CKS2, Cyclin-dependent kinases regulatory subunit 2 in Homo sapiens [P33552] (entries 1 to 169 of 338)

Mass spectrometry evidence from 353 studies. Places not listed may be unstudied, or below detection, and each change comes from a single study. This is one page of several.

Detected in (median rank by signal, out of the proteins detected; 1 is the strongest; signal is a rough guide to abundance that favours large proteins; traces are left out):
MFM223 and MDA-MB-231 cells; #860 of 6900 (1 study)
BLM cells; #1200 of 7700 (1 study)
SK-MEL-239 cells; #1000 of 4700 (1 study)
Flp-In 293 cells; #1300 of 7700 (1 study)
SEM cells; #1400 of 8100 (1 study)
MDA-MB-415 cells; #1100 of 4000 (1 study)
OMM2.5 cells; #1000 of 3400 (1 study)
HMEC-1 cells; #1000 of 3300 (1 study)
PANC-1 and stellate cell co-culture; #870 of 2200 (1 study)
Merkel cell carcinoma xenograft tumor (Homo sapiens with Mus musculus); #2200 of 11000 (1 study)
HEK293 Flp-In cells; #2000 of 8400 (1 study)
EBC-1 cells; #2000 of 7100 (1 study)
SU-DIPGXIII cells; #1200 of 2600 (1 study)
lymphoma cell lines; #2400 of 9100 (1 study)
MD55A3 cells; #2200 of 7700 (1 study)
neuroblastoma cells; #1600 of 3800 (1 study)
SK-MEL-2 cells; #2100 of 6600 (1 study)
SK-MEL-147 cells; #2300 of 8000 (1 study)
HEK293 cells; #2100 of 6700 (28 studies, middle half 1500 to 3200)
AC16 cells (Homo sapiens with Severe acute respiratory syndrome coronavirus 2); #1700 of 4400 (1 study)
Ramos cells; #2100 of 6600 (3 studies, 850 to 4300)
HK-2 cells (Homo sapiens with Severe acute respiratory syndrome coronavirus 2); #1800 of 4300 (1 study)
AC16 cells; #2200 of 6500 (2 studies, 1800 to 2500)
NCI-H1975 cells; #2500 of 7900 (1 study)
RKO cells; #2300 of 7000 (5 studies, 1400 to 3600)
Huh7 cells; #2500 of 8200 (5 studies, 1000 to 6800)
hESC-derived organoids; #2400 of 7200 (1 study)
SK-N-BE(2)-C cells; #1900 of 4700 (1 study)
BeWo b30 cells; #1800 of 4000 (1 study)
DLD-1 cells; #2100 of 5200 (4 studies, 2000 to 3600)
LPS141 cells; #2700 of 8200 (1 study)
HCT116 cells; #2300 of 6100 (18 studies, middle half 1900 to 3300)
SCaBER cells; #2200 of 5400 (1 study)
ACH-3P cells; #1500 of 2600 (1 study)
iPSC-derived astrocytes (Homo sapiens with JC polyomavirus); #2600 of 7600 (1 study)
Huh7 cells (Homo sapiens with Severe acute respiratory syndrome coronavirus 2); #1900 of 4200 (1 study)
HMC3 cells; #2700 of 8100 (2 studies, 2000 to 3400)
A549 cells (Homo sapiens with Severe acute respiratory syndrome coronavirus 2); #2200 of 5500 (2 studies, 1400 to 3000)
A549-ACE2 cells; #2200 of 5400 (2 studies, 2100 to 2300)
A549 cells; #2500 of 6900 (12 studies, middle half 2100 to 3300)
A549 cells (Homo sapiens with Influenza A virus); #2500 of 6800 (2 studies, 2200 to 2800)
diffuse intrinsic pontine glioma cells; #1600 of 2600 (1 study)
glioblastoma cells; #1900 of 3600 (1 study)
786-O cells; #1500 of 2200 (1 study)
Jurkat cells; #2600 of 6300 (12 studies, middle half 1500 to 3200)
WM-266-4 cells; #1600 of 2500 (1 study)
LS174T cells; #2200 of 4700 (2 studies, 1800 to 2600)
HEK293T cells; #2500 of 5800 (25 studies, middle half 1500 to 3300)
colon cancer cells; #2600 of 6100 (1 study)
mobilized peripheral blood CD34+ cells; #3000 of 8300 (1 study)
BT-20 cells; #2100 of 4000 (1 study)
A549-ACE2 cells (Homo sapiens with Severe acute respiratory syndrome coronavirus 2); #2400 of 5400 (2 studies, 2300 to 2600)
GAMG cells; #2800 of 7000 (2 studies, 2700 to 2800)
induced pluripotent stem cells; #3000 of 7700 (8 studies, middle half 2100 to 3500)
NB4 cells; #2600 of 6000 (1 study)
A549-ACE2 cells (Homo sapiens with Severe acute respiratory syndrome-related coronavirus); #2600 of 5700 (1 study)
QBI-293 cells; #2900 of 7000 (1 study)
U2OS cells; #2900 of 7100 (8 studies, middle half 1700 to 3800)
OPM-2 cells; #3100 of 8100 (1 study)
Kasumi-1 cells; #2700 of 5900 (1 study)
SNU-C5 cells (Homo sapiens with Escherichia coli); #3300 of 9100 (1 study)
JeKo-1 cells; #2600 of 5500 (1 study)
VL-17A cells; #2700 of 6100 (1 study)
T47D cells; #2800 of 6400 (2 studies, 2100 to 3500)
MDA-MB-231 cells; #2800 of 6400 (9 studies, middle half 1400 to 4000)
H460 cells; #2800 of 6500 (1 study)
HPNE cells; #2500 of 4900 (1 study)
SNU-C5 cells; #3200 of 8000 (1 study)
H1299 cells; #3100 of 7500 (2 studies)
H9 embryonic stem cells; #2400 of 4600 (1 study)
K562 cells; #2800 of 5900 (9 studies, middle half 1800 to 3600)
OE33 cells; #2700 of 5500 (1 study)
naive pluripotent stem cells; #2400 of 4300 (1 study)
SKOV3-IP1 cells; #2900 of 6300 (1 study)
SW48 cells; #2100 of 3400 (1 study)
SK-OV-3 cells; #2300 of 3900 (1 study)
PC-3 cells; #3200 of 7500 (4 studies, 1700 to 6300)
SK-N-BE(2) cells (Homo sapiens with Human alphaherpesvirus 3); #2800 of 5600 (1 study)
cancer cell lines; #3100 of 6900 (2 studies, 1800 to 4500)
KMS-34 cells; #2600 of 4700 (1 study)
HCC1937 cells; #2400 of 4100 (1 study)
T-ALL cells; #3300 of 7500 (1 study)
KG-1a cells; #3000 of 6000 (1 study)
HL-60 cells; #2900 of 5500 (2 studies, 1900 to 3800)
MIA PaCa-2 cells; #2900 of 5600 (6 studies, 1300 to 5800)
keratinocytes; #2500 of 4200 (1 study)
NLF cells; #2300 of 3600 (1 study)
NCI-H2030 cells; #3500 of 7900 (1 study)
NCI-H1650 cells; #2300 of 3300 (1 study)
HAP1 cells; #3400 of 7100 (7 studies, 1500 to 5700)
RS4;11 cells; #3100 of 5800 (1 study)
LX-2 cells; #3500 of 7300 (2 studies, 2000 to 4900)
leukemic stem/progenitor cells; #3600 of 7800 (1 study)
MM6 cells; #3100 of 5900 (1 study)
prostate cancer cells; #4000 of 9600 (1 study)
Mono-Mac-6 cells; #3200 of 6000 (1 study)
tumor pericytes; #3100 of 5600 (1 study)
Panc-1 cells; #3200 of 5900 (5 studies, 860 to 5300)
HPAC cells; #3300 of 6100 (1 study)
MCF7 cells; #3300 of 6400 (12 studies, middle half 2000 to 3900)
A375 cells; #3400 of 6800 (5 studies, 2000 to 4800)
BT-549 cells; #3600 of 7200 (2 studies, 2900 to 4200)
OV81.2 cells; #3600 of 7200 (1 study)
Calu-3 cells (Homo sapiens with Severe acute respiratory syndrome coronavirus 2); #3600 of 7400 (1 study)
U-937 cells; #3200 of 5800 (1 study)
T2 cells; #2900 of 4700 (1 study)
HT-1080 cells; #3500 of 6900 (2 studies, 2000 to 5100)
stem cell-derived islets; #2900 of 4700 (1 study)
DAOY cells; #3300 of 5900 (2 studies)
stem cell-derived cerebral organoids; #3200 of 5600 (1 study)
UT-7 cells; #3300 of 5900 (1 study)
ML-2 cells; #3300 of 5800 (1 study)
AsPC-1 cells; #3200 of 5300 (2 studies, 2600 to 3800)
MAST109 cells; #4100 of 8700 (1 study)
PLB-985 cells; #3400 of 5900 (1 study)
1BR3-hTERT cells; #3700 of 7400 (1 study)
colon organoids; #3800 of 7500 (1 study)
embryonic stem cells; #4100 of 9000 (3 studies, 2400 to 5800)
SW480 cells; #3900 of 7900 (5 studies, 1700 to 4800)
pluripotent stem cells; #3300 of 5600 (1 study)
SW620 cells; #3300 of 5700 (2 studies, 1500 to 5200)
skin fibroblasts; #3500 of 6400 (2 studies, 2200 to 4800)
SNU-423 cells; #3600 of 6600 (1 study)
KCNR cells; #4200 of 8700 (1 study)
U-87 MG cells; #4000 of 7900 (2 studies, 3200 to 4700)
MDA-MB-468 cells; #4600 of 11000 (1 study)
Mast97 cells; #4200 of 8700 (1 study)
SK-N-SH cells (Homo sapiens with Severe acute respiratory syndrome coronavirus 2); #3100 of 4600 (1 study)
BE(2)-C cells; #3400 of 5400 (2 studies, 2100 to 4700)
OECM-1 cells; #3700 of 6700 (1 study)
neural progenitor cells; #4000 of 7500 (2 studies, 3500 to 4500)
NT2-D1 cells; #3200 of 4800 (1 study)
RPE1 cells; #3300 of 5100 (2 studies, 3000 to 3600)
Caco-2 cells (Homo sapiens with Severe acute respiratory syndrome coronavirus 2); #3200 of 4900 (1 study)
RCC4 cells; #3700 of 6300 (1 study)
OVCAR-8 cells; #3700 of 6300 (2 studies, 3200 to 4200)
143B cells; #3100 of 4500 (1 study)
fibroblasts; #4100 of 7600 (1 study)
MM1 cells; #3600 of 5900 (3 studies, 1900 to 3700)
iPSC-derived cardiomyocytes; #3700 of 6200 (3 studies, 2400 to 5200)
low-grade serous ovarian carcinoma cell lines; #3500 of 5500 (1 study)
MOLT-4 cells; #3300 of 5000 (1 study)
iPSC-derived myoblasts; #3600 of 5700 (1 study)
KG-1 cells; #3700 of 6000 (1 study)
A2780 cells; #4100 of 7600 (2 studies, 3500 to 4800)
A431 cells; #4300 of 8000 (2 studies)
MelJuSo cells; #3900 of 6700 (1 study)
SH-SY5Y cells; #4300 of 8100 (6 studies, 3500 to 6300)
HEK293T cells (Homo sapiens with Severe acute respiratory syndrome coronavirus 2); #3500 of 5200 (1 study)
pancreatic cancer cells; #4100 of 7000 (2 studies, 3100 to 5100)
pelvis; #3600 of 5400 (1 study)
HT-29 cells; #4400 of 8300 (4 studies, 2600 to 5000)
Huh7 cells (Homo sapiens with SARS coronavirus); #3900 of 6500 (1 study)
OV231 cells; #4200 of 7200 (1 study)
HPAF-II cells; #3400 of 4900 (1 study)
cerebral organoids; #4200 of 7200 (2 studies, 3700 to 4600)
KM12 cells; #4000 of 6700 (1 study)
MEL202 R625G-DEG cells; #4400 of 7900 (1 study)
OCI-AML5 cells; #3800 of 5900 (1 study)
HaCaT cells; #4700 of 9000 (2 studies, 3900 to 5400)
EA.hy926 cells; #4400 of 7900 (2 studies, 3200 to 5600)
T cells; #3700 of 5400 (1 study)
HUVEC-CS cells; #3900 of 5900 (1 study)
Hep3B2.1-7 cells; #4100 of 6600 (1 study)
U251 cells; #4100 of 6600 (2 studies, 3300 to 4900)
vertebra bone marrow; #3700 of 5400 (1 study)
embryoid bodies; #4300 of 7200 (1 study)
HepG2 cells; #4400 of 7400 (6 studies, 1700 to 5300)
PEO1 cells; #4100 of 6300 (1 study)